Sus scrofa HIBCH (3-hydroxyisobutyryl-CoA hydrolase) [A0A5G2QLF4]

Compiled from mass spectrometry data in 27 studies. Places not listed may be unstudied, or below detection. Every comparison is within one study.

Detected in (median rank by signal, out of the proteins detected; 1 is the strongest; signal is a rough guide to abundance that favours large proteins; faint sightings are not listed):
• right atrium: no. 540 of 5200 (1 study)
• left atrium: no. 540 of 5200 (1 study)
• left ventricle: no. 600 of 5000 (1 study)
• granulosa cells: no. 490 of 3100 (1 study)
• heart: no. 450 of 2400 (1 study)
• heart left ventricle: no. 340 of 1300 (1 study)
• right ventricle: no. 680 of 5000 (1 study)
• sperm: no. 530 of 1700 (1 study)
• kidney: no. 780 of 3300 (1 study)
• heart: no. 510 of 1400 (1 study)
• glomerulus: no. 510 of 1400 (1 study)
• cerebral cortex: no. 1000 of 4600 (1 study)
• caudate nucleus: no. 1100 of 5100 (1 study)
• anterior pituitary cells: no. 1300 of 6400 (1 study)
• pituitary gland: no. 1300 of 6400 (1 study)
• sperm: no. 660 of 1500 (2 studies, 460 to 850)
• pancreas: no. 1500 of 6500 (2 studies, 1400 to 1600)
• stomach pylorus: no. 1000 of 3000 (1 study)
• liver: no. 1300 of 3700 (2 studies, 560 to 1900)
• longissimus dorsi muscle: no. 1600 of 5100 (1 study)
• artery: no. 1100 of 2100 (1 study)
• skeletal muscle: no. 1400 of 3000 (1 study)
• pancreatic ductal organoids: no. 2400 of 8300 (1 study)
• oocytes: no. 1100 of 1700 (1 study)
• lung upper lobe: no. 1600 of 2900 (1 study)
• stomach fundus: no. 1500 of 2400 (1 study)
• lung lower lobe: no. 1700 of 3200 (1 study)
• breast: no. 1400 of 2200 (1 study)
• lung: no. 2400 of 6100 (1 study)
• cecum: no. 1900 of 3500 (1 study)
• ileum: no. 1800 of 3300 (1 study)
• endometrium: no. 2300 of 5100 (1 study)
• jejunum: no. 2000 of 3500 (1 study)
• lung: no. 2600 of 4600 (1 study)